## kduI2, 4-deoxy-L-threo-5-hexosulose-uronate ketol-isomerase 2, Bacteroides thetaiotaomicron

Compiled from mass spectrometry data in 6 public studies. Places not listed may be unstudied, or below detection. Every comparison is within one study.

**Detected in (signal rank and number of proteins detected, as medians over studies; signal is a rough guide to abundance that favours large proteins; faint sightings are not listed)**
- cultured cells (Bacteroides thetaiotaomicron with Agathobacter rectalis) — #430 of 2000 (1 study)
- cultured cells — #420 of 1900 (4 studies, 240 to 860)

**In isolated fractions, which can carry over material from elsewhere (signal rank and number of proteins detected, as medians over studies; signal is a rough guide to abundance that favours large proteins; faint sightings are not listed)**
- cultured cells, membranes — #710 of 3200 (1 study)

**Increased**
- Bacteroides thetaiotaomicron VPI-5482 cultures in minimal medium | mucin vs glucose as sole carbon source | 9.6x (n=3)
- Bacteroides thetaiotaomicron VPI-5482 cultures in minimal medium | soy protein vs glucose as sole carbon source | 2.3x (n=3)

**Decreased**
- outer membrane vesicles from cultures of Bacteroides thetaiotaomicron VPI-5482 | glucose-6-phosphate dehydrogenase (BT1221) deletion vs wild type | 2x (n=5)
- whole cells of Bacteroides thetaiotaomicron VPI-5482 | BT1221 (G6PDH) deletion vs wild type | 1.6x (n=6)
- whole cells of Bacteroides thetaiotaomicron VPI-5482 | rokA (glucokinase) deletion vs wild type | 1.8x (n=5)